Sdhc (Succinate dehydrogenase cytochrome b560 subunit, mitochondrial) in Mus musculus [Q9CZB0] (entries 1 to 177 of 354)

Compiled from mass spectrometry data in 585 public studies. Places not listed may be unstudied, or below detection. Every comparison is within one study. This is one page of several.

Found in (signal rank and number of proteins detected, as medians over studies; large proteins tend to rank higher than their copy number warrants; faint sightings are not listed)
- spinal cord stem cell cultures	rank 260 of 7700 (1 study)
- adipose tissue	rank 250 of 6500 (1 study)
- brown adipose tissue	rank 260 of 4300 (11 studies, middle half 220 to 510)
- primary neurons	rank 440 of 9200 (1 study)
- left ventricle	rank 320 of 4700 (6 studies, 150 to 2300)
- right ventricle	rank 360 of 4800 (4 studies, 160 to 2900)
- soleus muscle	rank 370 of 4500 (6 studies, 240 to 1200)
- liver-recruited macrophages	rank 380 of 4600 (1 study)
- heart	rank 350 of 3400 (34 studies, middle half 240 to 780)
- gastrocnemius muscle	rank 340 of 2700 (7 studies, 210 to 1000)
- heart infarct border zone	rank 370 of 2900 (1 study)
- intestinal epithelial cells	rank 590 of 7300 (1 study)
- heart left ventricle	rank 330 of 1900 (6 studies, 150 to 2000)
- tibialis anterior muscle	rank 360 of 2000 (3 studies, 170 to 770)
- subcutaneous adipose tissue	rank 800 of 8700 (1 study)
- kidney	rank 620 of 5100 (26 studies, middle half 370 to 1600)
- skeletal muscle fibers	rank 360 of 1500 (3 studies, 310 to 540)
- skeletal muscle	rank 560 of 3500 (12 studies, middle half 340 to 940)
- visceral adipose tissue	rank 890 of 8700 (1 study)
- mixed forebrain culture	rank 580 of 3300 (1 study)
- IMG microglial cells	rank 890 of 7700 (2 studies, 890 to 900)
- superior mesenteric artery	rank 510 of 2400 (1 study)
- cardiomyocytes	rank 440 of 1600 (4 studies, 140 to 1600)
- splenic red pulp macrophages	rank 890 of 6400 (1 study)
- cardiac outflow tract	rank 890 of 6200 (1 study)
- pancreatic islets	rank 970 of 7200 (4 studies, 500 to 1500)
- kidney cortex	rank 470 of 1700 (1 study)
- brainstem	rank 680 of 3300 (1 study)
- stomach	rank 1100 of 7700 (3 studies, 820 to 1200)
- Neuro-2a cells	rank 1000 of 6900 (3 studies, 610 to 2600)
- proximal colon	rank 960 of 5900 (1 study)
- distal colon	rank 970 of 6000 (1 study)
- quadriceps muscle	rank 710 of 3100 (3 studies, 320 to 710)
- cultured microglia	rank 1100 of 7000 (1 study)
- corpus callosum	rank 920 of 5100 (2 studies, 820 to 1000)
- epididymal white adipose tissue	rank 1000 of 6200 (3 studies, 410 to 1700)
- colon (Mus musculus with Citrobacter rodentium)	rank 920 of 4700 (1 study)
- BV-2 cells	rank 1100 of 6100 (4 studies, 810 to 1300)
- large intestine	rank 1200 of 7300 (1 study)
- triceps brachii muscle	rank 620 of 2000 (1 study)
- GT1-7 cells	rank 840 of 3700 (1 study)
- liver	rank 980 of 5000 (74 studies, middle half 730 to 1700)
- intestine	rank 1200 of 7800 (2 studies, 740 to 1800)
- thoracic aorta	rank 1300 of 7900 (1 study)
- medial prefrontal cortex	rank 710 of 2400 (1 study)
- colon epithelial cells	rank 1000 of 4700 (3 studies, 430 to 1300)
- brain endothelial cells	rank 1000 of 4900 (4 studies, 220 to 1900)
- hematopoietic progenitor cells	rank 1200 of 6600 (1 study)
- muscle	rank 440 of 840 (1 study)
- C2C12 cells	rank 1300 of 7200 (1 study)
- gastric epithelial cells	rank 1000 of 4400 (1 study)
- ileum	rank 1000 of 3800 (2 studies, 880 to 1100)
- cerebral cortex	rank 1300 of 6300 (9 studies, middle half 800 to 2700)
- Hepa 1-6 cells	rank 1300 of 6100 (2 studies, 120 to 2400)
- mini-oocytes	rank 1300 of 6000 (1 study)
- subcutaneous white adipose tissue	rank 1300 of 6100 (3 studies, 1100 to 2400)
- colon	rank 1000 of 3700 (8 studies, middle half 800 to 1100)
- sperm	rank 1100 of 4200 (3 studies, 380 to 1400)
- small intestine epithelium	rank 1100 of 4200 (2 studies, 930 to 1300)
- thymus	rank 1300 of 5700 (2 studies, 900 to 1700)
- peritoneal macrophages	rank 1400 of 6800 (1 study)
- calvarial osteoblasts	rank 1200 of 4800 (1 study)
- EpH4 cells	rank 740 of 1800 (1 study)
- hypothalamus	rank 1200 of 5000 (8 studies, middle half 910 to 1800)
- reprogrammed hepatocytes	rank 1100 of 3800 (1 study)
- small intestine	rank 1400 of 6000 (2 studies, 1300 to 1500)
- gonadal white adipocytes	rank 1600 of 7600 (1 study)
- aortic root	rank 890 of 2400 (1 study)
- hepatocytes	rank 1300 of 4900 (4 studies, 220 to 2200)
- MIN6 cells	rank 1400 of 5600 (2 studies, 620 to 2100)
- spinal cord	rank 1300 of 5300 (2 studies, 710 to 1900)
- neuroblastoma tumor	rank 1600 of 8200 (2 studies, 1500 to 1800)
- retina	rank 1300 of 4800 (7 studies, 290 to 1700)
- osteoclasts	rank 1100 of 3400 (1 study)
- bone marrow inflammatory monocytes	rank 1500 of 6700 (1 study)
- pancreas	rank 1500 of 7000 (3 studies, 1300 to 1900)
- round spermatids	rank 1500 of 6100 (2 studies, 1100 to 1800)
- Hoxb8-derived macrophages	rank 1300 of 5100 (2 studies, 560 to 2100)
- Paneth cells (Mus musculus with Salmonella enterica)	rank 1300 of 4600 (1 study)
- 3T3-L1 adipocytes	rank 880 of 2200 (1 study)
- spinal cord macrophages	rank 1700 of 8400 (1 study)
- Paneth cells	rank 1300 of 4600 (1 study)
- full-grown oocytes	rank 1300 of 4200 (1 study)
- nucleus accumbens	rank 1100 of 3400 (2 studies, 1000 to 1200)
- lung	rank 1600 of 6600 (9 studies, middle half 1300 to 2700)
- kidney (Mus musculus with Mouse kidney parvovirus)	rank 900 of 2100 (1 study)
- primary hepatocytes	rank 1400 of 4900 (2 studies, 830 to 2000)
- microglia	rank 1600 of 6100 (8 studies, middle half 1400 to 2000)
- intestinal organoids	rank 1400 of 4600 (3 studies, 1100 to 1500)
- neural retina	rank 1600 of 6200 (2 studies, 840 to 2400)
- spinal cord neural stem cells	rank 1500 of 5400 (1 study)
- cortex	rank 1400 of 4200 (3 studies, 1100 to 1700)
- preosteoclasts	rank 1600 of 5600 (1 study)
- γδT17 cells	rank 1700 of 6100 (1 study)
- kidney tubules	rank 1700 of 6100 (2 studies, 1200 to 2200)
- glomeruli	rank 2200 of 9700 (1 study)
- rectus femoris muscle	rank 1100 of 2700 (1 study)
- C2C12 myotubes	rank 1400 of 3800 (3 studies, 1200 to 2400)
- jejunum	rank 1600 of 5400 (3 studies, 420 to 2400)
- small cell lung cancer cells	rank 1700 of 5700 (1 study)
- spleen	rank 1900 of 7000 (10 studies, middle half 1300 to 2700)
- hippocampus	rank 1400 of 4100 (36 studies, middle half 1100 to 1900)
- bone marrow	rank 1800 of 6200 (3 studies, 1100 to 4000)
- cerebellum	rank 1800 of 6000 (7 studies, 800 to 3400)
- pelvis	rank 1800 of 6100 (1 study)
- head	rank 1800 of 5800 (1 study)
- pancreatic cancer cells	rank 2000 of 7100 (1 study)
- skin	rank 1700 of 5500 (2 studies, 1600 to 1800)
- striatum	rank 1800 of 5700 (5 studies, 1100 to 3500)
- dorsal root ganglion	rank 2100 of 7900 (3 studies, 1600 to 3800)
- AML12 cells	rank 1500 of 4100 (3 studies, 1400 to 3900)
- bone marrow-derived macrophages	rank 1900 of 6200 (5 studies, 950 to 3000)
- cortical astrocytes	rank 820 of 1200 (1 study)
- calvaria	rank 1600 of 4600 (1 study)
- activated splenocytes	rank 1700 of 5000 (1 study)
- CD8+ T cells	rank 2000 of 6700 (8 studies, middle half 1700 to 2800)
- lymph node fibroblastic reticular cells	rank 1300 of 2800 (1 study)
- KP-1 cells	rank 1500 of 3600 (1 study)
- forearm bone	rank 2000 of 6400 (1 study)
- CD4+ T cells	rank 2100 of 7100 (7 studies, 880 to 4900)
- circle of Willis	rank 1600 of 4000 (1 study)
- left atrium	rank 1800 of 5300 (2 studies, 200 to 3400)
- embryonic fibroblasts	rank 2000 of 6400 (15 studies, middle half 1600 to 2400)
- aorta	rank 1600 of 4200 (2 studies, 1300 to 2000)
- right atrium	rank 1900 of 5500 (2 studies, 190 to 3600)
- gastruloids	rank 1800 of 5000 (1 study)
- marginal zone B cells	rank 1800 of 4900 (1 study)
- splenic marginal zone B cells	rank 1800 of 4900 (1 study)
- ventral tegmental area	rank 1500 of 3200 (1 study)
- ovary	rank 2200 of 6900 (2 studies, 1700 to 2600)
- Th2 cells	rank 2200 of 7100 (1 study)
- immortalized macrophages	rank 1800 of 4900 (1 study)
- brain	rank 1900 of 5200 (34 studies, middle half 1100 to 2700)
- dentate gyrus granule cell layer	rank 1600 of 3700 (1 study)
- cortico-hippocampal neurons	rank 1600 of 3800 (1 study)
- cecum	rank 1800 of 4200 (1 study)
- immortalized bone marrow-derived macrophages	rank 2100 of 5700 (2 studies, 1300 to 2900)
- colon epithelium (Mus musculus with Citrobacter rodentium)	rank 2200 of 6300 (1 study)
- mesangial cells	rank 1700 of 3500 (1 study)
- prostate	rank 1600 of 3100 (2 studies, 1500 to 1600)
- cortical neurons	rank 2200 of 6000 (5 studies, 690 to 5400)
- Ba/F3 cells	rank 2000 of 5300 (2 studies, 1200 to 2900)
- bone marrow monocytes	rank 1800 of 4100 (1 study)
- KPK cells	rank 1700 of 3700 (1 study)
- bone marrow pro/pre-B cells	rank 1800 of 4200 (1 study)
- testis	rank 2100 of 5200 (7 studies, 1200 to 5400)
- astrocytes	rank 2400 of 6800 (2 studies, 1900 to 2900)
- alveolar macrophages	rank 1800 of 4000 (1 study)
- hippocampal neurons	rank 2500 of 7300 (2 studies, 560 to 4500)
- T-cell blasts	rank 1900 of 4100 (1 study)
- hepatoma cells	rank 2800 of 8600 (1 study)
- primary myoblasts	rank 2100 of 5000 (2 studies, 1300 to 3000)
- lineage-negative bone marrow cells	rank 1900 of 4000 (1 study)
- gonadal adipose tissue	rank 2400 of 6400 (1 study)
- muscle satellite cells	rank 1600 of 2700 (1 study)
- spermatocytes	rank 2600 of 7000 (1 study)
- skin fibroblasts	rank 2300 of 5400 (1 study)
- glomerular endothelial cells	rank 2000 of 4000 (1 study)
- pre-B cells	rank 1800 of 3100 (1 study)
- embryo head	rank 2800 of 7400 (1 study)
- alveolar type 2 cells	rank 2000 of 3700 (1 study)
- bEnd.3 cells	rank 2400 of 5300 (2 studies, 2000 to 2900)
- blood progenitor cells	rank 3000 of 8300 (1 study)
- olfactory bulb	rank 1800 of 2800 (1 study)
- muscle-tendon junction	rank 2000 of 3400 (1 study)
- anterior presomitic mesoderm	rank 2900 of 7500 (1 study)
- spermatogonia	rank 2900 of 7300 (1 study)
- activated B cells	rank 3000 of 7800 (2 studies, 2400 to 3600)
- AML cells	rank 2500 of 5600 (1 study)
- blood myeloid cells	rank 2700 of 6000 (1 study)
- naive CD4+ T cells	rank 1900 of 3100 (1 study)
- spleen T cells	rank 2000 of 3300 (1 study)
- prefrontal cortex	rank 2600 of 5600 (4 studies, 1900 to 4100)
- kidney glomerulus	rank 3300 of 8800 (1 study)
- LM3 cells	rank 2700 of 5800 (1 study)
- podocytes	rank 2100 of 3500 (1 study)
- cortical thymic epithelial cells	rank 1900 of 2900 (1 study)